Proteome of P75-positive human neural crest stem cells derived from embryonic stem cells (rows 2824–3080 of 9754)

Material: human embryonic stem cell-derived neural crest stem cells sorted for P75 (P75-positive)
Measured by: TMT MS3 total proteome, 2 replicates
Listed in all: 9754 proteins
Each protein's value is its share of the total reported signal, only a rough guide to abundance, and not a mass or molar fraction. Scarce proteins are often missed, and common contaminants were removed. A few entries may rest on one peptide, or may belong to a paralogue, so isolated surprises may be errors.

MOB-like protein phocein (MOB4) [Q9Y3A3]: 97 ppm; Low molecular weight phosphotyrosine protein phosphatase (ACP1) [P24666]: 97 ppm; EMILIN-1 (EMILIN1) [Q9Y6C2]: 97 ppm; V-type proton ATPase subunit F (ATP6V1F) [Q16864]: 97 ppm; Arf-GAP with Rho-GAP domain, ANK repeat and PH domain-containing protein 1 (ARAP1) [Q96P48]: 97 ppm; Cyclin-A2 (CCNA2) [P20248]: 97 ppm; Glutamate--cysteine ligase catalytic subunit (GCLC) [P48506]: 97 ppm; Annexin A7 (ANXA7) [P20073]: 97 ppm; Chromatin assembly factor 1 subunit A (CHAF1A) [Q13111]: 97 ppm; Mevalonate kinase (MVK) [Q03426]: 97 ppm; VPS35 endosomal protein-sorting factor-like (VPS35L) [Q7Z3J2]: 97 ppm; mRNA export factor GLE1 (GLE1) [Q53GS7]: 97 ppm; Lysosomal acid glucosylceramidase (GBA1) [P04062]: 97 ppm; Serine/threonine-protein kinase DCLK1 (DCLK1) [O15075]: 97 ppm; Ribosome biogenesis protein NOP53 (NOP53) [Q9NZM5]: 97 ppm; Prostacyclin synthase (PTGIS) [Q16647]: 97 ppm; BRISC and BRCA1-A complex member 1 (BABAM1) [Q9NWV8]: 97 ppm; Endoplasmic reticulum-Golgi intermediate compartment protein 1 (ERGIC1) [Q969X5]: 97 ppm; FH1/FH2 domain-containing protein 1 (FHOD1) [Q9Y613]: 96 ppm; Probable ATP-dependent RNA helicase DDX20 (DDX20) [Q9UHI6]: 96 ppm; PHD and RING finger domain-containing protein 1 (PHRF1) [Q9P1Y6]: 96 ppm; U6 snRNA-associated Sm-like protein LSm4 (LSM4) [Q9Y4Z0]: 96 ppm; Vacuolar-sorting protein SNF8 (SNF8) [Q96H20]: 96 ppm; Small ribosomal subunit protein uS11m (MRPS11) [P82912]: 96 ppm; Trafficking protein particle complex subunit 3 (TRAPPC3) [O43617]: 96 ppm.
Mth938 domain-containing protein (AAMDC) [Q9H7C9]: 96 ppm; Mitogen-activated protein kinase kinase kinase kinase 5 (MAP4K5) [Q9Y4K4]: 96 ppm; ATPase GET3 (GET3) [O43681]: 96 ppm; Phosducin-like protein 3 (PDCL3) [Q9H2J4]: 96 ppm; 5'-nucleotidase domain-containing protein 1 (NT5DC1) [Q5TFE4]: 96 ppm; Disheveled-associated activator of morphogenesis 1 (DAAM1) [Q9Y4D1]: 96 ppm; Na(+)/H(+) exchange regulatory cofactor NHE-RF1 (NHERF1) [O14745]: 96 ppm; Dual specificity tyrosine-phosphorylation-regulated kinase 1A (DYRK1A) [Q13627]: 96 ppm; Catechol O-methyltransferase (COMT) [P21964]: 96 ppm; Oxysterol-binding protein-related protein 9 (OSBPL9) [Q96SU4]: 96 ppm; Protein AF1q (MLLT11) [Q13015]: 96 ppm; Rho-related GTP-binding protein RhoJ (RHOJ) [Q9H4E5]: 96 ppm; Armadillo repeat-containing protein 6 (ARMC6) [Q6NXE6]: 96 ppm; La-related protein 4 (LARP4) [Q71RC2]: 96 ppm; Chromodomain Y-like protein (CDYL) [Q9Y232]: 96 ppm; Adenosine 5'-monophosphoramidase HINT2 (HINT2) [Q9BX68]: 96 ppm; Lysocardiolipin acyltransferase 1 (LCLAT1) [Q6UWP7]: 96 ppm; Capping protein-inhibiting regulator of actin dynamics (CRACD) [Q6ZU35]: 96 ppm; Regulation of nuclear pre-mRNA domain-containing protein 1A (RPRD1A) [Q96P16]: 96 ppm; Gap junction alpha-1 protein (GJA1) [P17302]: 96 ppm; Ribosome production factor 1 (RPF1) [Q9H9Y2]: 96 ppm; Erbin (ERBIN) [Q96RT1]: 96 ppm; Outer mitochondrial transmembrane helix translocase (ATAD1) [Q8NBU5]: 95 ppm; Large ribosomal subunit protein uL1m (MRPL1) [Q9BYD6]: 95 ppm; Mitochondrial transcription rescue factor 1 (MTRES1) [Q9P0P8]: 95 ppm.
Kinesin-like protein KIF3A (KIF3A) [Q9Y496]: 95 ppm; Interferon-induced transmembrane protein 3 (IFITM3) [Q01628]: 95 ppm; Zinc finger protein 521 (ZNF521) [Q96K83]: 95 ppm; Membrane-associated progesterone receptor component 2 (PGRMC2) [O15173]: 95 ppm; Nucleotide triphosphate diphosphatase NUDT15 (NUDT15) [Q9NV35]: 95 ppm; Polyglutamine-binding protein 1 (PQBP1) [O60828]: 95 ppm; Structural maintenance of chromosomes protein 5 (SMC5) [Q8IY18]: 95 ppm; Replication factor C subunit 3 (RFC3) [P40938]: 95 ppm; UBX domain-containing protein 1 (UBXN1) [Q04323]: 95 ppm; Tubulin-specific chaperone cofactor E-like protein (TBCEL) [Q5QJ74]: 95 ppm; RCC1 and BTB domain-containing protein 2 (RCBTB2) [O95199]: 95 ppm; YTH domain-containing family protein 1 (YTHDF1) [Q9BYJ9]: 95 ppm; SAM and SH3 domain-containing protein 1 (SASH1) [O94885]: 95 ppm; RNA-binding motif, single-stranded-interacting protein 1 (RBMS1) [P29558]: 95 ppm; DNA-directed RNA polymerase I subunit RPA34 (POLR1G) [O15446]: 95 ppm; Mitochondrial import inner membrane translocase subunit TIM50 (TIMM50) [Q3ZCQ8]: 95 ppm; Platelet-activating factor acetylhydrolase IB subunit alpha1 (PAFAH1B3) [Q15102]: 95 ppm; Nucleoporin NDC1 (NDC1) [Q9BTX1]: 95 ppm; Putative peptidyl-tRNA hydrolase PTRHD1 (PTRHD1) [Q6GMV3]: 95 ppm; Interferon regulatory factor 2-binding protein 1 (IRF2BP1) [Q8IU81]: 95 ppm; Glutathione S-transferase A4 (GSTA4) [O15217]: 94 ppm; Polyadenylate-binding protein-interacting protein 1 (PAIP1) [Q9H074]: 94 ppm; Ferritin light chain (FTL) [P02792]: 94 ppm; Conserved oligomeric Golgi complex subunit 7 (COG7) [P83436]: 94 ppm; DNA-directed RNA polymerase I subunit RPA1 (POLR1A) [O95602]: 94 ppm.
Mitogen-activated protein kinase kinase kinase kinase 4 (MAP4K4) [O95819]: 94 ppm; Death-associated protein 1 (DAP) [P51397]: 94 ppm; Zinc finger protein 346 (ZNF346) [Q9UL40]: 94 ppm; SH3 domain-containing kinase-binding protein 1 (SH3KBP1) [Q96B97]: 94 ppm; Integrator complex subunit 9 (INTS9) [Q9NV88]: 94 ppm; PMS1 protein homolog 1 (PMS1) [P54277]: 94 ppm; COMM domain-containing protein 3 (COMMD3) [Q9UBI1]: 94 ppm; Protein GOLM2 (GOLM2) [Q6P4E1]: 94 ppm; Aspartate--tRNA ligase, mitochondrial (DARS2) [Q6PI48]: 94 ppm; Formin-like protein 2 (FMNL2) [Q96PY5]: 94 ppm; TBC1 domain family member 23 (TBC1D23) [Q9NUY8]: 94 ppm; Putative RNA-binding protein 15B (RBM15B) [Q8NDT2]: 94 ppm; Protein odr-4 homolog (ODR4) [Q5SWX8]: 94 ppm; Ethanolamine-phosphate cytidylyltransferase (PCYT2) [Q99447]: 94 ppm; Beta-glucuronidase (GUSB) [P08236]: 94 ppm; Ras-related protein Ral-A (RALA) [P11233]: 94 ppm; DNA methyltransferase 1-associated protein 1 (DMAP1) [Q9NPF5]: 94 ppm; Glutamine and serine-rich protein 1 (QSER1) [Q2KHR3]: 94 ppm; Small ubiquitin-related modifier 1 (SUMO1) [P63165]: 94 ppm; Phytanoyl-CoA dioxygenase, peroxisomal (PHYH) [O14832]: 94 ppm; Heme-binding protein 2 (HEBP2) [Q9Y5Z4]: 94 ppm; Citron Rho-interacting kinase (CIT) [O14578]: 93 ppm; BAG family molecular chaperone regulator 2 (BAG2) [O95816]: 93 ppm; Phosphatidylinositol 4-kinase beta (PI4KB) [Q9UBF8]: 93 ppm; Vinexin (SORBS3) [O60504]: 93 ppm.
Rabenosyn-5 (RBSN) [Q9H1K0]: 93 ppm; Deoxynucleotidyltransferase terminal-interacting protein 1 (DNTTIP1) [Q9H147]: 93 ppm; Large ribosomal subunit protein uL4m (MRPL4) [Q9BYD3]: 93 ppm; ER membrane protein complex subunit 3 (EMC3) [Q9P0I2]: 93 ppm; Uroporphyrinogen decarboxylase (UROD) [P06132]: 93 ppm; NIF3-like protein 1 (NIF3L1) [Q9GZT8]: 93 ppm; Melanoma-associated antigen D1 (MAGED1) [Q9Y5V3]: 93 ppm; Chitinase domain-containing protein 1 (CHID1) [Q9BWS9]: 93 ppm; Integrin alpha-8 (ITGA8) [P53708]: 93 ppm; F-box only protein 22 (FBXO22) [Q8NEZ5]: 93 ppm; RNA N(6)-adenosine-methyltransferase METTL16 (METTL16) [Q86W50]: 93 ppm; Serine/threonine-protein kinase 10 (STK10) [O94804]: 93 ppm; 26S proteasome non-ATPase regulatory subunit 9 (PSMD9) [O00233]: 93 ppm; Pre-mRNA-processing factor 39 (PRPF39) [Q86UA1]: 93 ppm; Tax1-binding protein 3 (TAX1BP3) [O14907]: 93 ppm; Aminoacyl tRNA synthase complex-interacting multifunctional protein 2 (AIMP2) [Q13155]: 92 ppm; Pre-mRNA-splicing factor 18 (PRPF18) [Q99633]: 92 ppm; Phosphoribosyl pyrophosphate synthase-associated protein 1 (PRPSAP1) [Q14558]: 92 ppm; NADH dehydrogenase [ubiquinone] 1 alpha subcomplex subunit 7 (NDUFA7) [O95182]: 92 ppm; Periphilin-1 (PPHLN1) [Q8NEY8]: 92 ppm; Activity-dependent neuroprotector homeobox protein 2 (ADNP2) [Q6IQ32]: 92 ppm; Programmed cell death protein 10 (PDCD10) [Q9BUL8]: 92 ppm; Importin-8 (IPO8) [O15397]: 92 ppm; Ras-related protein Rab-5A (RAB5A) [P20339]: 92 ppm; PRA1 family protein 3 (ARL6IP5) [O75915]: 92 ppm.
Ketosamine-3-kinase (FN3KRP) [Q9HA64]: 92 ppm; Dual specificity protein phosphatase 12 (DUSP12) [Q9UNI6]: 92 ppm; Thiopurine S-methyltransferase (TPMT) [P51580]: 92 ppm; Cathepsin B (CTSB) [P07858]: 92 ppm; Serine/threonine-protein kinase N1 (PKN1) [Q16512]: 92 ppm; Small ribosomal subunit protein bS1m (MRPS28) [Q9Y2Q9]: 92 ppm; Histone-lysine N-methyltransferase SETDB1 (SETDB1) [Q15047]: 92 ppm; Serine/threonine-protein kinase WNK3 (WNK3) [Q9BYP7]: 92 ppm; Zinc finger protein 532 (ZNF532) [Q9HCE3]: 92 ppm; Glutaryl-CoA dehydrogenase, mitochondrial (GCDH) [Q92947]: 92 ppm; Eukaryotic translation initiation factor 4E transporter (EIF4ENIF1) [Q9NRA8]: 92 ppm; CCA tRNA nucleotidyltransferase 1, mitochondrial (TRNT1) [Q96Q11]: 92 ppm; BRO1 domain-containing protein BROX (BROX) [Q5VW32]: 92 ppm; Glia-derived nexin (SERPINE2) [P07093]: 92 ppm; NAD-capped RNA hydrolase NUDT12 (NUDT12) [Q9BQG2]: 92 ppm; Glypican-1 (GPC1) [P35052]: 92 ppm; 4'-phosphopantetheine phosphatase (PANK4) [Q9NVE7]: 92 ppm; Protein AAR2 homolog (AAR2) [Q9Y312]: 92 ppm; Protein FAM107B (FAM107B) [Q9H098]: 92 ppm; Neuropilin-2 (NRP2) [O60462]: 91 ppm; General transcription and DNA repair factor IIH helicase subunit XPD (ERCC2) [P18074]: 91 ppm; Laminin subunit beta-2 (LAMB2) [P55268]: 91 ppm; Secretogranin-1 (CHGB) [P05060]: 91 ppm; Small ribosomal subunit protein uS2m (MRPS2) [Q9Y399]: 91 ppm; Intraflagellar transport protein 74 homolog (IFT74) [Q96LB3]: 91 ppm.
Sarcosine dehydrogenase, mitochondrial (SARDH) [Q9UL12]: 91 ppm; tRNA (guanine(26)-N(2))-dimethyltransferase (TRMT1) [Q9NXH9]: 91 ppm; [F-actin]-monooxygenase MICAL3 (MICAL3) [Q7RTP6]: 91 ppm; Nibrin (NBN) [O60934]: 91 ppm; Protein MEMO1 (MEMO1) [Q9Y316]: 91 ppm; Nebulette (NEBL) [O76041]: 91 ppm; Myotrophin (MTPN) [P58546]: 91 ppm; Probable ATP-dependent RNA helicase DDX10 (DDX10) [Q13206]: 91 ppm; Actin-related protein 10 (ACTR10) [Q9NZ32]: 91 ppm; CUGBP Elav-like family member 1 (CELF1) [Q92879]: 91 ppm; Lipolysis-stimulated lipoprotein receptor (LSR) [Q86X29]: 91 ppm; Trafficking protein particle complex subunit 12 (TRAPPC12) [Q8WVT3]: 91 ppm; Serine/threonine-protein phosphatase PP1-beta catalytic subunit (PPP1CB) [P62140]: 90 ppm; Ubiquitin conjugation factor E4 B (UBE4B) [O95155]: 90 ppm; Proteasome activator complex subunit 2 (PSME2) [Q9UL46]: 90 ppm; Forkhead box protein K2 (FOXK2) [Q01167]: 90 ppm; Transcription factor 20 (TCF20) [Q9UGU0]: 90 ppm; Zinc finger FYVE domain-containing protein 16 (ZFYVE16) [Q7Z3T8]: 90 ppm; ADP-ribosylation factor-like protein 3 (ARL3) [P36405]: 90 ppm; Serine/threonine-protein kinase Chk2 (CHEK2) [O96017]: 90 ppm; Leucine-rich repeat and calponin homology domain-containing protein 2 (LRCH2) [Q5VUJ6]: 90 ppm; ORC ubiquitin ligase 1 (OBI1) [Q5W0B1]: 90 ppm; Histamine N-methyltransferase (HNMT) [P50135]: 90 ppm; ADP-ribosylation factor GTPase-activating protein 2 (ARFGAP2) [Q8N6H7]: 90 ppm; RNA-binding protein Musashi homolog 1 (MSI1) [O43347]: 90 ppm.
Ribosomal RNA processing protein 1 homolog A (RRP1) [P56182]: 90 ppm; Ras-related protein Rab-1B (RAB1B) [Q9H0U4]: 90 ppm; Sphingomyelin phosphodiesterase 4 (SMPD4) [Q9NXE4]: 90 ppm; Gamma-tubulin complex component 3 (TUBGCP3) [Q96CW5]: 90 ppm; Anillin (ANLN) [Q9NQW6]: 90 ppm; FAS-associated factor 1 (FAF1) [Q9UNN5]: 89 ppm; Disco-interacting protein 2 homolog B (DIP2B) [Q9P265]: 89 ppm; Periplakin (PPL) [O60437]: 89 ppm; Enoyl-[acyl-carrier-protein] reductase, mitochondrial (MECR) [Q9BV79]: 89 ppm; Synaptophysin-like protein 1 (SYPL1) [Q16563]: 89 ppm; Plasminogen receptor (KT) (PLGRKT) [Q9HBL7]: 89 ppm; Protein transport protein Sec24A (SEC24A) [O95486]: 89 ppm; Lysine-specific demethylase 3A (KDM3A) [Q9Y4C1]: 89 ppm; Serine/threonine-protein kinase TAO1 (TAOK1) [Q7L7X3]: 89 ppm; Signal peptidase complex subunit 2 (SPCS2) [Q15005]: 89 ppm; Nitric oxide synthase-interacting protein (NOSIP) [Q9Y314]: 89 ppm; Phosphoinositide 3-kinase regulatory subunit 4 (PIK3R4) [Q99570]: 89 ppm; YEATS domain-containing protein 4 (YEATS4) [O95619]: 89 ppm; DNA-directed RNA polymerases I, II, and III subunit RPABC5 (POLR2L) [P62875]: 89 ppm; U6 snRNA-associated Sm-like protein LSm1 (LSM1) [O15116]: 89 ppm; NADH dehydrogenase [ubiquinone] 1 alpha subcomplex subunit 9, mitochondrial (NDUFA9) [Q16795]: 89 ppm; PRKC apoptosis WT1 regulator protein (PAWR) [Q96IZ0]: 89 ppm; Cytochrome b-c1 complex subunit 7 (UQCRB) [P14927]: 89 ppm; Protein piccolo (PCLO) [Q9Y6V0]: 89 ppm; Tensin-1 (TNS1) [Q9HBL0]: 89 ppm.
Serine/threonine-protein kinase 4 (STK4) [Q13043]: 89 ppm; Cyclin-dependent kinase 9 (CDK9) [P50750]: 88 ppm; NGFI-A-binding protein 2 (NAB2) [Q15742]: 88 ppm; 52 kDa repressor of the inhibitor of the protein kinase (THAP12) [O43422]: 88 ppm; NAD(P)H-hydrate epimerase (NAXE) [Q8NCW5]: 88 ppm; Protein MAK16 homolog (MAK16) [Q9BXY0]: 88 ppm; Zinc finger ZZ-type and EF-hand domain-containing protein 1 (ZZEF1) [O43149]: 88 ppm; Inhibitor of growth protein 1 (ING1) [Q9UK53]: 88 ppm; NAD kinase 2, mitochondrial (NADK2) [Q4G0N4]: 88 ppm; Exosome complex component RRP41 (EXOSC4) [Q9NPD3]: 88 ppm; Charged multivesicular body protein 7 (CHMP7) [Q8WUX9]: 88 ppm; Ubiquitin-conjugating enzyme E2 K (UBE2K) [P61086]: 88 ppm; Translocon-associated protein subunit delta (SSR4) [P51571]: 88 ppm; NADH dehydrogenase [ubiquinone] 1 subunit C2 (NDUFC2) [O95298]: 88 ppm; Gamma-aminobutyric acid receptor-associated protein-like 2 (GABARAPL2) [P60520]: 88 ppm; Dihydropteridine reductase (QDPR) [P09417]: 88 ppm; Torsin-1A-interacting protein 1 (TOR1AIP1) [Q5JTV8]: 88 ppm; Protein furry homolog-like (FRYL) [O94915]: 88 ppm; TBC1 domain family member 2B (TBC1D2B) [Q9UPU7]: 88 ppm; N-alpha-acetyltransferase 40 (NAA40) [Q86UY6]: 88 ppm; Alpha-mannosidase 2 (MAN2A1) [Q16706]: 88 ppm; Poly(A) RNA polymerase, mitochondrial (MTPAP) [Q9NVV4]: 88 ppm; Cyclin-dependent kinase 5 (CDK5) [Q00535]: 88 ppm; Lysine-specific demethylase PHF2 (PHF2) [O75151]: 88 ppm; ADP-ribosylation factor-like protein 6-interacting protein 1 (ARL6IP1) [Q15041]: 88 ppm.
N(6)-adenosine-methyltransferase non-catalytic subunit METTL14 (METTL14) [Q9HCE5]: 88 ppm; GTP-binding protein Rheb (RHEB) [Q15382]: 88 ppm; Serine/threonine-protein phosphatase 2A 55 kDa regulatory subunit B beta isoform (PPP2R2B) [Q00005]: 87 ppm; Conserved oligomeric Golgi complex subunit 3 (COG3) [Q96JB2]: 87 ppm; Alpha-endosulfine (ENSA) [O43768]: 87 ppm; Isochorismatase domain-containing protein 1 (ISOC1) [Q96CN7]: 87 ppm; MAP/microtubule affinity-regulating kinase 3 (MARK3) [P27448]: 87 ppm; Phosphatidylinositide phosphatase SAC2 (INPP5F) [Q9Y2H2]: 87 ppm; RNA-binding protein Musashi homolog 2 (MSI2) [Q96DH6]: 87 ppm; NEDD8 ultimate buster 1 (NUB1) [Q9Y5A7]: 87 ppm; Secretory carrier-associated membrane protein 1 (SCAMP1) [O15126]: 87 ppm; Rho-related GTP-binding protein RhoG (RHOG) [P84095]: 87 ppm; Alpha- and gamma-adaptin-binding protein p34 (AAGAB) [Q6PD74]: 87 ppm; Barrier-to-autointegration factor (BANF1) [O75531]: 87 ppm; LEM domain-containing protein 2 (LEMD2) [Q8NC56]: 87 ppm; Golgi-associated PDZ and coiled-coil motif-containing protein (GOPC) [Q9HD26]: 87 ppm; ATP-dependent RNA helicase DDX39A (DDX39A) [O00148]: 87 ppm; Mortality factor 4-like protein 2 (MORF4L2) [Q15014]: 87 ppm; High mobility group protein 20A (HMG20A) [Q9NP66]: 87 ppm; G-protein coupled receptor-associated protein LMBRD2 (LMBRD2) [Q68DH5]: 87 ppm; Large ribosomal subunit protein mL65 (MRPS30) [Q9NP92]: 87 ppm; Transcription factor 12 (TCF12) [Q99081]: 87 ppm; Plasma alpha-L-fucosidase (FUCA2) [Q9BTY2]: 87 ppm; Large ribosomal subunit protein mL46 (MRPL46) [Q9H2W6]: 87 ppm; BRISC complex subunit Abraxas 2 (ABRAXAS2) [Q15018]: 86 ppm.
Pre-mRNA-splicing regulator WTAP (WTAP) [Q15007]: 86 ppm; Dual specificity mitogen-activated protein kinase kinase 6 (MAP2K6) [P52564]: 86 ppm; Threonylcarbamoyladenosine tRNA methylthiotransferase (CDKAL1) [Q5VV42]: 86 ppm; WD repeat-containing protein 48 (WDR48) [Q8TAF3]: 86 ppm; Splicing factor, suppressor of white-apricot homolog (SFSWAP) [Q12872]: 86 ppm; Platelet-derived growth factor receptor beta (PDGFRB) [P09619]: 86 ppm; Translation initiation factor eIF2B subunit delta (EIF2B4) [Q9UI10]: 86 ppm.